## TRIM52 (E3 ubiquitin-protein ligase TRIM52) in Homo sapiens

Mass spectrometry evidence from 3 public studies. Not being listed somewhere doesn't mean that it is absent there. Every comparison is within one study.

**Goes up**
0.5 mM glyoxal (48 h) vs untreated [primary human umbilical vein endothelial cells (HUVEC)]: 29x (n=4)
1 mM glyoxal (48 h) vs untreated [primary human umbilical vein endothelial cells (HUVEC)]: 44x (n=4)

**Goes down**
gemcitabine (20 nM, 24 h) vs untreated [human A375 melanoma cells]: 2x (n=3)

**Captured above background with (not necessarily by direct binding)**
TurboID-TRIM52 pull-down vs TurboID-EGFP pull-down, both untreated [streptavidin pull-downs of biotinylated proteins from human RKO cells expressing TurboID-TRIM52 vs streptavidin pull-downs of biotinylated proteins from human RKO cells expressing TurboID-EGFP]: 4000x (n=3)
TurboID-TRIM52 pull-down vs TurboID-EGFP pull-down, both with epoxomicin [streptavidin pull-downs of biotinylated proteins from human RKO cells expressing TurboID-TRIM52 vs streptavidin pull-downs of biotinylated proteins from human RKO cells expressing TurboID-EGFP]: 7900x (n=3)